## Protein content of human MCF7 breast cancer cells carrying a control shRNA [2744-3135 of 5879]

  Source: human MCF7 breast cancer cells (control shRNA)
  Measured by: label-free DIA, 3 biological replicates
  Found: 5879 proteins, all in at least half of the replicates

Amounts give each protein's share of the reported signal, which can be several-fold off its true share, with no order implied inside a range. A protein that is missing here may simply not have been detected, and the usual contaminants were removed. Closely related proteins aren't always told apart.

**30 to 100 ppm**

| symbol | accession |
| --- | --- |
| ACAP2 | Q15057 |
| ACSF2 | Q96CM8 |
| ADK | P55263 |
| AGMAT | Q9BSE5 |
| ANK3 | Q12955 |
| AP1M1 | Q9BXS5 |
| APIP | Q96GX9 |
| ARFRP1 | Q13795 |
| ATAD2B | Q9ULI0 |
| BABAM1 | Q9NWV8 |
| BLOC1S3 | Q6QNY0 |
| BRK1 | Q8WUW1 |
| C12orf57 | Q99622 |
| C6orf89 | Q6UWU4 |
| CASP7 | P55210 |
| CCDC12 | Q8WUD4 |
| CCDC85C | A6NKD9 |
| CDCA8 | Q53HL2 |
| CDK2AP1 | O14519 |
| CERT1 | Q9Y5P4 |
| CHMP3 | Q9Y3E7 |
| CHMP5 | Q9NZZ3 |
| CIC | Q96RK0 |
| CLIP1 | P30622 |
| CNOT2 | Q9NZN8 |
| COG8 | Q96MW5 |
| COL18A1 | P39060 |
| COX20 | Q5RI15 |
| D2HGDH | Q8N465 |
| DDT | P30046 |
| DDX41 | Q9UJV9 |
| DIAPH1 | O60610 |
| DIS3 | Q9Y2L1 |
| DNTTIP2 | Q5QJE6 |
| ECE1 | P42892 |
| ELAPOR1 | Q6UXG2 |
| ELOC | Q15369 |
| ERGIC3 | Q9Y282 |
| FAM177A1 | Q8N128 |
| FHL1 | Q13642 |
| FNBP4 | Q8N3X1 |
| FNDC3A | Q9Y2H6 |
| GARS1 | P41250 |
| GOLPH3L | Q9H4A5 |
| GTF2E2 | P29084 |
| HMG20A | Q9NP66 |
| HMGCR | P04035 |
| HSD17B8 | Q92506 |
| HSPBP1 | Q9NZL4 |
| IDE | P14735 |
| JAK1 | P23458 |
| LRBA | P50851 |
| LSM14A | Q8ND56 |
| MGAT2 | Q10469 |
| MMUT | P22033 |
| MORF4L1 | Q9UBU8 |
| MOV10 | Q9HCE1 |
| MRPL33 | O75394 |
| MRPS30 | Q9NP92 |
| MRRF | Q96E11 |
| MUC5AC | P98088 |
| NDUFB6 | O95139 |
| NIPSNAP2 | O75323 |
| NSD2 | O96028 |
| NUP43 | Q8NFH3 |
| PACS1 | Q6VY07 |
| PHF14 | O94880 |
| PHF23 | Q9BUL5 |
| PMEPA1 | Q969W9 |
| PML | P29590 |
| POLA1 | P09884 |
| POLRMT | O00411 |
| PON2 | Q15165 |
| PPP3CA | Q08209 |
| PSMF1 | Q92530 |
| PTPN12 | Q05209 |
| PUM2 | Q8TB72 |
| PYM1 | Q9BRP8 |
| RREB1 | Q92766 |
| SDAD1 | Q9NVU7 |
| SEC63 | Q9UGP8 |
| SGSH | P51688 |
| SMAD3 | P84022 |
| SPATA20 | Q8TB22 |
| SRGAP2 | O75044 |
| STEEP1 | Q9H5V9 |
| TAB1 | Q15750 |
| TATDN1 | Q6P1N9 |
| TBCE | Q15813 |
| TMCO1 | Q9UM00 |
| TNFRSF12A | Q9NP84 |
| TSTD1 | Q8NFU3 |
| UCHL3 | P15374 |
| USF1 | P22415 |
| VRK1 | Q99986 |
| WDR3 | Q9UNX4 |
| ZFYVE16 | Q7Z3T8 |

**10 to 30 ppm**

| gene | protein id |
| --- | --- |
| ABHD10 | Q9NUJ1 |
| ABI2 | Q9NYB9 |
| ACBD6 | Q9BR61 |
| ACO1 | P21399 |
| ACOT8 | O14734 |
| ACP6 | Q9NPH0 |
| ADD1 | P35611 |
| AGO1 | Q9UL18 |
| AGPAT1 | Q99943 |
| AGPAT5 | Q9NUQ2 |
| AHDC1 | Q5TGY3 |
| ALG1 | Q9BT22 |
| ALKBH5 | Q6P6C2 |
| ALKBH6 | Q3KRA9 |
| AMPD2 | Q01433 |
| ANAPC1 | Q9H1A4 |
| AP3D1 | O14617 |
| APC | P25054 |
| APOE | P02649 |
| APOO | Q9BUR5 |
| APPL2 | Q8NEU8 |
| ARFGAP3 | Q9NP61 |
| ARFGEF2 | Q9Y6D5 |
| ARFIP2 | P53365 |
| ARHGAP12 | Q8IWW6 |
| ARHGAP17 | Q68EM7 |
| ARHGEF1 | Q92888 |
| ARL6IP4 | Q66PJ3 |
| ARMC1 | Q9NVT9 |
| ARPC1A | Q92747 |
| ASCC2 | Q9H1I8 |
| ASNS | P08243 |
| ASPH | Q12797 |
| ATL2 | Q8NHH9 |
| ATP9A | O75110 |
| ATPAF1 | Q5TC12 |
| BCAS1 | O75363 |
| BCL9L | Q86UU0 |
| BICD2 | Q8TD16 |
| BRAT1 | Q6PJG6 |
| BRD3 | Q15059 |
| C2orf49 | Q9BVC5 |
| C5orf24 | Q7Z6I8 |
| CAMSAP3 | Q9P1Y5 |
| CARD19 | Q96LW7 |
| CBR4 | Q8N4T8 |
| CCDC43 | Q96MW1 |
| CCDC71L | Q8N9Z2 |
| CCDC93 | Q567U6 |
| CDK4 | P11802 |
| CDK5 | Q00535 |
| CEP131 | Q9UPN4 |
| CEP170B | Q9Y4F5 |
| CFDP1 | Q9UEE9 |
| CHCHD6 | Q9BRQ6 |
| CHID1 | Q9BWS9 |
| CHMP7 | Q8WUX9 |
| CHORDC1 | Q9UHD1 |
| CIAO1 | O76071 |
| CISD1 | Q9NZ45 |
| CKS1B | P61024 |
| CLASP1 | Q7Z460 |
| CLDN9 | O95484 |
| CLIC3 | O95833 |
| CLK1 | P49759 |
| CLP1 | Q92989 |
| CLPTM1L | Q96KA5 |
| CNNM3 | Q8NE01 |
| COA7 | Q96BR5 |
| COQ6 | Q9Y2Z9 |
| CPNE1 | Q99829 |
| CPSF4 | O95639 |
| CSK | P41240 |
| CSNK2A2 | P19784 |
| CTSC | P53634 |
| CUL2 | Q13617 |
| CYB5A | P00167 |
| DAXX | Q9UER7 |
| DCAF1 | Q9Y4B6 |
| DCK | P27707 |
| DCTN4 | Q9UJW0 |
| DDX28 | Q9NUL7 |
| DHODH | Q02127 |
| DHRS7B | Q6IAN0 |
| DHX38 | Q92620 |
| DLG5 | Q8TDM6 |
| DLGAP5 | Q15398 |
| DNAJC15 | Q9Y5T4 |
| DNAJC16 | Q9Y2G8 |
| DPF2 | Q92785 |
| DPH2 | Q9BQC3 |
| DPP9 | Q86TI2 |
| DUSP23 | Q9BVJ7 |
| DYNC1I2 | Q13409 |
| DYNLRB2/DYNLRB1 | Q8TF09 |
| EIF2B3 | Q9NR50 |
| ELOB | Q15370 |
| EP400 | Q96L91 |
| EXOC8 | Q8IYI6 |
| FA2H | Q7L5A8 |
| FAF1 | Q9UNN5 |
| FAHD2A | Q96GK7 |
| FAM114A2 | Q9NRY5 |
| FAM133B | Q5BKY9 |
| FAM83G | A6ND36 |
| FLYWCH2 | Q96CP2 |
| GABPA | Q06546 |
| GALNT7 | Q86SF2 |
| GATA3 | P23771 |
| GATAD2B | Q8WXI9 |
| GBA1 | P04062 |
| GFM2 | Q969S9 |
| GLCE | O94923 |
| GMPPA | Q96IJ6 |
| GNL3L | Q9NVN8 |
| GOLGA1 | Q92805 |
| GTF2A1 | P52655 |
| GTF2F1 | P35269 |
| GTPBP3 | Q969Y2 |
| HACD2 | Q6Y1H2 |
| HACL1 | Q9UJ83 |
| HINT3 | Q9NQE9 |
| HLTF | Q14527 |
| HMGCS1 | Q01581 |
| HOMER3 | Q9NSC5 |
| HPCAL1/HPCA | P37235 |
| IBA57 | Q5T440 |
| IER3IP1 | Q9Y5U9 |
| IGBP1 | P78318 |
| IL13RA1 | P78552 |
| ILKAP | Q9H0C8 |
| INTS5 | Q6P9B9 |
| ISY1 | Q9ULR0 |
| ITGA5 | P08648 |
| KIAA1671 | Q9BY89 |
| KMT2A | Q03164 |
| KPNA4 | O00629 |
| KRAS | P01116 |
| LAMA5 | O15230 |
| LGALS8 | O00214 |
| LMO7 | Q8WWI1 |
| LRRC1 | Q9BTT6 |
| LRRC40 | Q9H9A6 |
| LTV1 | Q96GA3 |
| LYRM1 | O43325 |
| MAP4K4 | O95819 |
| MAPRE3 | Q9UPY8 |
| MARCHF5 | Q9NX47 |
| MARK2 | Q7KZI7 |
| MARK3 | P27448 |
| MCL1 | Q07820 |
| MGAT1 | P26572 |
| MIA2 | Q96PC5 |
| MISP3 | Q96FF7 |
| MPRIP | Q6WCQ1 |
| MRFAP1 | Q9Y605 |
| MRPL52 | Q86TS9 |
| MRPS2 | Q9Y399 |
| MSI2 | Q96DH6 |
| NDUFAF4 | Q9P032 |
| NEBL | O76041 |
| NECTIN1 | Q15223 |
| NEMF | O60524 |
| NGDN | Q8NEJ9 |
| NHSL1 | Q5SYE7 |
| NHSL3 | Q9P206 |
| NOA1 | Q8NC60 |
| NOSIP | Q9Y314 |
| NR2F6 | P10588 |
| NT5C3A | Q9H0P0 |
| NUP188 | Q5SRE5 |
| OAS3 | Q9Y6K5 |
| OGFR | Q9NZT2 |
| OSBPL8 | Q9BZF1 |
| PAAF1 | Q9BRP4 |
| PALLD | Q8WX93 |
| PARD3 | Q8TEW0 |
| PATJ | Q8NI35 |
| PCBD2 | Q9H0N5 |
| PCYT2 | Q99447 |
| PEX11B | O96011 |
| PEX16 | Q9Y5Y5 |
| PFAS | O15067 |
| PHC2 | Q8IXK0 |
| PLEKHF2 | Q9H8W4 |
| PNISR | Q8TF01 |
| POLD2 | P49005 |
| POLE4 | Q9NR33 |
| POLR1A | O95602 |
| POP7 | O75817 |
| POU2F1 | P14859 |
| PPWD1 | Q96BP3 |
| PRDM10 | Q9NQV6 |
| PRKCA | P17252 |
| PRKCZ | Q05513 |
| PRKRIP1 | Q9H875 |
| PRMT5 | O14744 |
| PRORP | O15091 |
| PRPSAP1 | Q14558 |
| PRSS8 | Q16651 |
| PTPMT1 | Q8WUK0 |
| PTPN23 | Q9H3S7 |
| RAB23 | Q9ULC3 |
| RABGAP1 | Q9Y3P9 |
| RER1 | O15258 |
| RFX5 | P48382 |
| RHBDF1 | Q96CC6 |
| ROCK2 | O75116 |
| ROMO1 | P60602 |
| RP2 | O75695 |
| RPA1 | P27694 |
| RPP25 | Q9BUL9 |
| RPRD2 | Q5VT52 |
| RRAGC | Q9HB90 |
| RSBN1L | Q6PCB5 |
| RSF1 | Q96T23 |
| RSRC1 | Q96IZ7 |
| RUFY1 | Q96T51 |
| SACM1L | Q9NTJ5 |
| SAP130 | Q9H0E3 |
| SAP30 | O75446 |
| SBNO1 | A3KN83 |
| SCAMP2 | O15127 |
| SCRN1 | Q12765 |
| SEC11A | P67812 |
| SELENOF | O60613 |
| SEMA4B | Q9NPR2 |
| SETD2 | Q9BYW2 |
| SGF29 | Q96ES7 |
| SLAIN2 | Q9P270 |
| SLC12A7 | Q9Y666 |
| SLC25A11 | Q02978 |
| SLC35E1 | Q96K37 |
| SMAD5 | Q99717 |
| SMCHD1 | A6NHR9 |
| SMIM20 | Q8N5G0 |
| SNIP1 | Q8TAD8 |
| SPAG1 | Q07617 |
| SPAG7 | O75391 |
| SPATS2L | Q9NUQ6 |
| SPDL1 | Q96EA4 |
| SPECC1L | Q69YQ0 |
| SPTY2D1 | Q68D10 |
| STAG1 | Q8WVM7 |
| STX5 | Q13190 |
| STXBP1 | P61764 |
| SUN1 | O94901 |
| SUPT7L | O94864 |
| TARBP2 | Q15633 |
| TBC1D10A | Q9BXI6 |
| TCF25 | Q9BQ70 |
| TDG | Q13569 |
| TERF2 | Q15554 |
| TFAP2C | Q92754 |
| TFG | Q92734 |
| TIMM10B | Q9Y5J6 |
| TLE3 | Q04726 |
| TM9SF1 | O15321 |
| TMA16 | Q96EY4 |
| TMC4 | Q7Z404 |
| TMED7 | Q9Y3B3 |
| TMEM11 | P17152 |
| TMEM87A | Q8NBN3 |
| TMUB1 | Q9BVT8 |
| TOLLIP | Q9H0E2 |
| TOMM6 | Q96B49 |
| TOPBP1 | Q92547 |
| TP53RK | Q96S44 |
| TRMT1L | Q7Z2T5 |
| TRMT61B | Q9BVS5 |
| TRUB1 | Q8WWH5 |
| TSC22D4 | Q9Y3Q8 |
| TSEN34 | Q9BSV6 |
| TUFT1 | Q9NNX1 |
| TXNRD2 | Q9NNW7 |
| UAP1L1 | Q3KQV9 |
| UBAC2 | Q8NBM4 |
| UBFD1 | O14562 |
| UFC1 | Q9Y3C8 |
| USF2 | Q15853 |
| UXS1 | Q8NBZ7 |
| VGF | O15240 |
| WASL | O00401 |
| WFS1 | O76024 |
| WNK1 | Q9H4A3 |
| XRCC4 | Q13426 |
| YIPF4 | Q9BSR8 |
| YTHDF1 | Q9BYJ9 |
| ZC3H18 | Q86VM9 |
| ZMYM2 | Q9UBW7 |
| ZMYM4 | Q5VZL5 |
| ZNF22 | P17026 |
| ZNF687 | Q8N1G0 |
| ZNF768 | Q9H5H4 |
| ZNF800 | Q2TB10 |